Mus musculus Transmembrane glycoprotein NMB (Gpnmb)

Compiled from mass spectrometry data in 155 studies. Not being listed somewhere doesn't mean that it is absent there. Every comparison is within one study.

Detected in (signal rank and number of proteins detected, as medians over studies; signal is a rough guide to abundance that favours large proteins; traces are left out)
bone marrow-derived macrophages (Mus musculus with Mycobacterium avium)  no. 11 of 2100 (1 study)
cancer-associated fibroblasts  no. 46 of 5500 (1 study)
GT1-7 cells  no. 43 of 3700 (1 study)
gonadal white adipocytes  no. 63 of 7600 (1 study)
bone marrow-derived macrophages  no. 83 of 3600 (13 studies, middle half 41 to 210)
Hoxb8-derived macrophages  no. 100 of 5100 (2 studies, 12 to 200)
N9 microglia  no. 130 of 6300 (1 study)
immortalized bone marrow-derived macrophages  no. 120 of 4400 (5 studies, 34 to 1000)
bone marrow-derived dendritic cells (Mus musculus with Murine coronavirus)  no. 100 of 2600 (1 study)
BV-2 cells  no. 200 of 6000 (5 studies, 130 to 650)
IMG microglial cells  no. 270 of 7700 (2 studies, 130 to 400)
immortalized macrophages  no. 190 of 3400 (2 studies, 53 to 320)
lung tumor  no. 260 of 5500 (1 study)
lymph node fibroblastic reticular cells  no. 210 of 2800 (1 study)
preosteoclasts  no. 310 of 5600 (1 study)
bone marrow-derived dendritic cells  no. 220 of 2900 (2 studies, 100 to 340)
pulmonary artery smooth muscle cells  no. 210 of 2200 (1 study)
cultured microglia  no. 420 of 7000 (1 study)
RAW264.7 cells  no. 350 of 4900 (5 studies, 3 to 1200)
Hepa 1-6 cells  no. 540 of 7800 (1 study)
RAW264.7 cells (Mus musculus with Streptococcus suis)  no. 340 of 2800 (1 study)
alveolar macrophages  no. 500 of 4000 (1 study)
B16 cells  no. 590 of 5600 (1 study)
osteoclasts  no. 480 of 3400 (1 study)
nucleus pulposus  no. 640 of 4300 (1 study)
skin  no. 740 of 5400 (2 studies, 580 to 900)
pancreatic ductal adenocarcinoma xenograft (Homo sapiens with Mus musculus)  no. 560 of 2800 (1 study)
visceral adipose tissue  no. 1000 of 8700 (1 study)
reprogrammed hepatocytes  no. 830 of 3800 (1 study)
spinal cord macrophages  no. 1300 of 8400 (1 study)
ML-1 cells  no. 1300 of 7000 (1 study)
Renca cells  no. 460 of 920 (1 study)
Y1 cells  no. 920 of 3400 (1 study)
cornea  no. 510 of 880 (1 study)
aortic arch  no. 720 of 1700 (1 study)
monocytic MDSCs  no. 760 of 1900 (1 study)
C2C12 cells  no. 1500 of 7200 (1 study)
cerebrospinal fluid  no. 1000 of 2800 (1 study)
BMA3.1A7 cells  no. 1500 of 5500 (1 study)
B16-F10 cells  no. 1800 of 7400 (1 study)
intestine  no. 1900 of 8000 (1 study)
cortex  no. 1700 of 6700 (1 study)
neural retina  no. 1800 of 5300 (1 study)
epididymal white adipose tissue  no. 1900 of 6200 (3 studies, 530 to 4500)
sperm  no. 1600 of 3800 (2 studies, 680 to 2500)
ear dermis  no. 1200 of 2000 (1 study)
retina  no. 1500 of 3100 (3 studies, 960 to 2200)
pericytes  no. 2000 of 5000 (1 study)
podocytes  no. 2500 of 7400 (1 study)
hepatoma cells  no. 2700 of 8600 (1 study)
subcutaneous adipose tissue  no. 2900 of 8700 (1 study)
cortico-hippocampal neurons  no. 1900 of 3800 (1 study)
muscle stem cells  no. 2700 of 6900 (1 study)
embryonic fibroblasts  no. 2200 of 4700 (7 studies, 890 to 4200)
primary myoblasts  no. 2600 of 6000 (1 study)
liver-recruited macrophages  no. 2300 of 4600 (1 study)
microglia  no. 1900 of 2800 (3 studies, 73 to 3900)
E0771 cells  no. 2800 of 6000 (1 study)
brown adipose tissue  no. 3000 of 6600 (2 studies, 2900 to 3100)
thoracic aorta  no. 3300 of 7900 (1 study)
fibroblasts  no. 3500 of 7900 (1 study)
subcutaneous white adipose tissue  no. 3300 of 6900 (2 studies, 2800 to 3800)
NIH-3T3 cells  no. 2700 of 4300 (3 studies, 2300 to 2800)
calvarial osteoblasts  no. 3300 of 4800 (1 study)
diaphragm  no. 3800 of 6100 (1 study)
neuroblastoma tumor  no. 4500 of 8200 (2 studies, 2500 to 6500)
paw skin  no. 4200 of 6900 (2 studies, 3400 to 5000)
Th17 cells  no. 4000 of 6000 (1 study)
ovary  no. 3900 of 5900 (1 study)
CD4+ T cells  no. 4400 of 7100 (1 study)
pancreatic islets  no. 5000 of 8500 (2 studies, 4600 to 5500)
cerebral cortex  no. 4500 of 6800 (1 study)
colon  no. 6000 of 8800 (1 study)

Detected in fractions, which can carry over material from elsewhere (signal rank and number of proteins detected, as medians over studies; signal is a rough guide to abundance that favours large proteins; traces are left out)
cancer-associated fibroblasts, culture medium  no. 8 of 3400 (1 study)
B16-F10 cells, extracellular vesicles  no. 11 of 1400 (2 studies, 7 to 15)
B16-F1R2 cells, extracellular vesicles  no. 12 of 1500 (1 study)
B16-F1 cells, extracellular vesicles  no. 14 of 1500 (1 study)
gonadal white adipocytes, culture medium  no. 32 of 6900 (1 study)
bone marrow-derived dendritic cells, phagosomes  no. 23 of 2300 (1 study)
bone marrow-derived macrophages, phagosomes  no. 36 of 2100 (1 study)
Melan-A cells, extracellular vesicles  no. 55 of 830 (1 study)
Tm1 cells, culture medium  no. 62 of 940 (1 study)
GT1-7 cells, light organelle pellet  no. 140 of 3500 (1 study)
Melan-a cells, culture medium  no. 75 of 850 (1 study)
GT1-7 cells, mitochondria  no. 200 of 3400 (1 study)
RAW264.7 cells, phagosomes  no. 190 of 2800 (1 study)
spleen macrophages, culture medium  no. 70 of 280 (1 study)
COPI vesicles  no. 110 of 560 (1 study)
B16-F10 cells, protein aggregates  no. 180 of 1400 (1 study)
9091 pancreatic cancer cells, culture medium  no. 280 of 2700 (1 study)
bone marrow-derived macrophages, extracellular vesicles  no. 180 of 830 (1 study)
bone marrow-derived macrophages, culture medium  no. 230 of 1200 (1 study)
reprogrammed hepatocytes, culture medium  no. 320 of 1700 (1 study)
bone marrow, membranes  no. 770 of 8500 (1 study)
macrophages, ribosomes  no. 360 of 1400 (1 study)
MH-S cells, extracellular vesicles  no. 830 of 4300 (1 study)
bone marrow, cytoplasm  no. 1300 of 7300 (1 study)

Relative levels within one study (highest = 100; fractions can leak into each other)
BV-2 cells 100, cultured microglia 54
fractions of 4T1 cells: blebbisomes 100, small extracellular vesicles 50, motile vesicles 9, 2800 g pellet 4, down to large extracellular vesicles 2

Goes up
membrane fraction of bone marrow cells from INR leukemic mice cultured ex vivo; methyl beta-cyclodextrin (24 h) vs vehicle: 2-fold (n=3)
cytoplasmic fraction of bone marrow cells from INR leukemic mice co-cultured with bone marrow endothelial cells; Compound 27 Elovl1 inhibitor (5 days) vs vehicle: 4-fold (n=3)
membrane fraction of bone marrow cells from INR leukemic mice co-cultured with bone marrow endothelial cells; Compound 27 Elovl1 inhibitor (7 days) vs vehicle: 4.4-fold (n=3)
cerebrospinal fluid of mice; A30P alpha-synuclein transgenic vs wild type, at 18 months of age: quantified only in A30P 18 mo (n=6)
cerebrospinal fluid of mice; 18 months vs 3 months of age, A30P transgenic: quantified only in A30P 18 mo (n=6)
corpus callosum of mice; lysolecithin lesion at 7 dpi vs no injection: quantified only in 7 dpi (n=4)
corpus callosum of mice; lysolecithin lesion at 14 dpi vs no injection: quantified only in 14 dpi (n=5)
mouse embryonic fibroblasts and early iPSC colonies during reprogramming with Yamanaka factors; CYLD-deficient vs wild-type, day 3 of reprogramming: 1.6-fold (n=3)
mouse embryonic fibroblasts and early iPSC colonies during reprogramming with Yamanaka factors; CYLD-deficient vs wild-type, day 4 of reprogramming: 1.7-fold (n=3)
TRF2ts Trf2-/-;p53-/- mouse embryonic fibroblasts; LB100 vs control shRNA without drug, both after 3 h telomere uncapping at 37 °C: 2.3-fold (n=3)
epididymal visceral white adipose tissue of mice; 8 weeks high-fat diet vs 8 weeks regular chow: quantified only in HFD 8 wk (n=5)
epididymal visceral white adipose tissue of mice; 4 weeks high-fat diet then 4 weeks chow vs 8 weeks regular chow: quantified only in HFD then chow (n=5)
mouse EPP2 pancreatic cancer cells with doxycycline-induced Cas9; Elp3 knockout vs control, both DMSO: 1.7-fold (n=5)
mouse EPP2 pancreatic cancer cells with doxycycline-induced Cas9; Ctu1 knockout vs control, both with 50 nM rapamycin: 2-fold (n=5)
mouse EPP2 pancreatic cancer cells with doxycycline-induced Cas9; Elp3 knockout vs control, both with 50 nM rapamycin: 1.8-fold (n=5)
mouse EPP2 pancreatic cancer cells with doxycycline-induced Cas9; 50 nM rapamycin (40 h) vs DMSO in Ctu1 knockout cells: 2.5-fold (n=5)
mouse EPP2 pancreatic cancer cells with doxycycline-induced Cas9; 50 nM rapamycin (40 h) vs DMSO in Elp3 knockout cells: 1.6-fold (n=5)
forepaws of mice; RDEB vs wild type, 10 weeks old: 5.3-fold (n=3)
mouse Hepa1-6 hepatoma cells; 6-AN/Cys@ZIF-8 (24 h) vs untreated: 1.6-fold (n=4)
liver of mice; CDAHFD vs regular chow: 6.7-fold (n=6)
liver of male C57BL/6 mice; CCl4 vs olive oil control: 7.5-fold (n=3)
livers of adult female mice after 24 h fasting; hepatocyte Tsc1 knockout with RagA GTP vs wild type: 3.7-fold (n=4)
peptidisc membrane protein library from liver of mice; high-fat diet with ethanol in drinking water vs untreated: quantified only in Liver HFD+ethanol (n=3)
cytoplasmic fraction of livers from 3-month-old C57BL/6 mice; hepatocyte-specific Atg7 knockout vs control: 7.3-fold
liver of adult female mice; fast food-mimicking diet vs low-fat diet, both housed at 22 °C for 24 weeks: 7.4-fold (n=6)
liver of adult male mice; fast food-mimicking diet vs low-fat diet, both at 22 °C for 24 weeks: 15-fold (n=6)
liver of mice; high-fat diet vs normal chow diet: 5.1-fold (n=8)
lung tissue of mice; bleomycin-induced fibrosis at day 28 vs healthy day 0: 10-fold (n=4)
lung tissue of mice; bleomycin vs saline, in Vcan heterozygous mice: quantified only in Vcan+/- bleomycin (n=3)
lung of adult C57BL/6J mice; bleomycin (21 days) vs PBS, in wild type: 2.5-fold (n=3)
matrix vesicles isolated from extracellular matrix of MC3T3-E1 mouse osteoblast cultures; day 21 vs day 7 of osteogenic differentiation: 4.7-fold (n=3)
NIH3T3 mouse fibroblast stable clones expressing human Erk1; Erk1 R84H vs wild-type Erk1, day 1: 9.9-fold (n=3)
NIH3T3 mouse fibroblast stable clones expressing human Erk1; Erk1 R84H vs wild-type Erk1, day 3: 16-fold (n=3)
serum-free culture medium (secretome) of mouse RAW264.7 macrophages; repeated LPS stimulation (LPS-tolerant) vs untreated: 6.9-fold (n=4)
serum-free culture medium (secretome) of mouse RAW264.7 macrophages; repeated LPS stimulation (LPS-tolerant) vs single LPS stimulation: 11-fold (n=4)
retinas of young adult C57BL/6J mice raised in the dark until P28 then in cyclic light; rd10 retinal degeneration vs wild type: 4.8-fold (n=6)
right ventricle of mice; Pkp2 conditional knockout vs control: 18-fold (n=5)
sciatic nerve of 4-week-old male mice; spared nerve injury vs sham surgery, 14 days after: 4.3-fold (n=6)
sciatic nerve tissue of adult mice; low-pain neuromas vs uninjured intact nerves: 1.4-fold (n=6)
sciatic nerve tissue of adult mice; high-pain neuromas vs uninjured intact nerves: 1.4-fold (n=6)
testis of 11-month-old male mice; human aromatase overexpression (AROM+) vs wild type: quantified only in AROM+ (n=3)

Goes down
secreted proteins in concentrated culture supernatant of mouse 9091 pancreatic cancer cells; trametinib plus nintedanib (3 days) vs untreated: 7.8-fold (n=3)
secreted proteins in concentrated culture supernatant of mouse 9091 pancreatic cancer cells; trametinib plus nintedanib (7 days) vs untreated: 8.5-fold (n=3)
bone marrow-derived macrophages of C57BL/6 mice differentiated in culture with CSF1; LPS vs untreated: 1.6-fold (n=3)
bone marrow-derived macrophages differentiated in vitro with M-CSF from C57BL/6J mice; LPS (10 ng/ml, 24 h) vs untreated: 1.5-fold (n=4)
bone marrow-derived macrophages from C57BL/6 mice differentiated in culture with M-CSF; PGN4.9 nanoadjuvant vs no nanoadjuvant, in IL-4-polarised macrophages: 2.3-fold (n=3)
mouse C2C12 myoblast cells; Psme3 siRNA vs control luciferase siRNA: 1.9-fold (n=2)
cerebrospinal fluid of 21.5-month-old APPPS1 mice; BACE1 inhibitor vs control diet, in APPPS1 mice: 4.1-fold (n=8)
mouse embryonic fibroblasts and early iPSC colonies during reprogramming with Yamanaka factors; day 3 vs day 0 of reprogramming, wild-type: 2.5-fold (n=3)
mouse embryonic fibroblasts and early iPSC colonies during reprogramming with Yamanaka factors; day 3 vs day 0 of reprogramming, CYLD-deficient: 1.6-fold (n=3)
immortalized mouse macrophages (wild type); LPS (6 h) vs untreated: 2-fold (n=3)
immortalized mouse macrophages (wild type); LPS (24 h) vs untreated: 2.7-fold (n=3)
immortalized mouse macrophages with CRISPR MARCKS knockout; LPS (6 h) vs untreated, in MARCKS knockout cells: 2-fold (n=3)
immortalized mouse macrophages with CRISPR MARCKS knockout; LPS (24 h) vs untreated, in MARCKS knockout cells: 2.6-fold (n=3)
liver of male C57BL/6 mice; NPLC0393 vs no NPLC0393, both with CCl4: 1.8-fold (n=3)
allograft tumors of mouse melanoma cells grown in C57BL/6 mice; Ndufs4 knockout vs non-targeting control: 2.6-fold (n=4)
purified monocytic myeloid-derived suppressor cells differentiated ex vivo from bone marrow of C57BL/6 mice vs ex vivo differentiated bone marrow-derived myeloid cells of C57BL/6 mice cultured in B16F0-MCSF conditioned medium; monocytic MDSC vs TAM: 14-fold (n=3)
RAW264.7-Dox-Cas9 mouse macrophage cells with Cas9 induced by doxycycline; LPS vs untreated, in ROSA control knockout cells: 1.6-fold (n=3)

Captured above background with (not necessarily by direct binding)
streptavidin pull-downs of biotinylated proteins from BV-2 mouse microglia expressing TurboID alone vs streptavidin pull-downs of biotinylated proteins from untransduced BV-2 mouse microglia; TurboID-expressing cells vs untransduced cells, both with biotin and PBS: quantified only in TurboID PBS (n=3)
anti-FLAG pull-downs from mouse embryonic fibroblasts; HDAC1-FLAG pull-down vs control pull-down: quantified only in HDAC1-FLAG (n=4)
anti-HA pull-downs from immortalized mouse embryonic fibroblasts; LysoTag lysosome IP vs mock IP, wild-type VPS35: 18-fold (n=6)
anti-HA pull-downs from immortalized mouse embryonic fibroblasts; LysoTag lysosome IP vs mock IP, VPS35 D620N: 33-fold (n=6)
anti-HA pull-downs from homozygous VPS35 D620N knock-in mouse embryonic fibroblasts; LysoTag lysosome IP vs mock IP: 13-fold (n=6)
phagosome lumen proximity-labeling pull-downs from immortalized mouse bone marrow-derived macrophages; HRP-coated bead phagosome labeling vs BSA-coated bead (no HRP) control: 4.1-fold (n=3)
phagosome lumen proximity-labeling pull-downs from immortalized mouse bone marrow-derived macrophages; HRP-coated E. coli phagosome labeling vs unlabeled E. coli control: 6.4-fold (n=3)
streptavidin BioID pull-downs from doxycycline-induced BirA* fusion-expressing mouse RAW 264.7 macrophages; STAT1-BirA* vs BirA*-NLS control, untreated: 2.1-fold (n=3)

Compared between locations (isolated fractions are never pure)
extracellular vesicles from mouse 4T1 breast cancer cells; MoVes vs small EVs: 4.8-fold lower (n=3)